Title: DENR – Density-regulated protein, Bos taurus

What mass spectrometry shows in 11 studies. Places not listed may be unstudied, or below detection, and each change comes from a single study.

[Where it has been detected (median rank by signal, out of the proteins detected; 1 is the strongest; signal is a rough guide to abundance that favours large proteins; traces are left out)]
testis	no. 1300 of 4400 (1 study)
granulosa cells	no. 1400 of 4100 (1 study)
submandibular gland	no. 1200 of 3100 (1 study)
myoblasts	no. 1600 of 4800 (1 study)
rumen epithelium	no. 1400 of 3000 (1 study)
endometrial epithelial cells	no. 1100 of 1700 (1 study)
arcuate nucleus	no. 2000 of 4300 (1 study)
anterior pituitary	no. 2000 of 3800 (1 study)
MDBK cells (Bos taurus with Caprine alphaherpesvirus 1)	no. 2100 of 3100 (1 study)
kidney	no. 3100 of 5200 (1 study)

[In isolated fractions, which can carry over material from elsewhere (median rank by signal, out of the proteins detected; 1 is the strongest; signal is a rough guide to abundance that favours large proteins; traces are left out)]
heart, mitochondria	no. 860 of 3500 (1 study)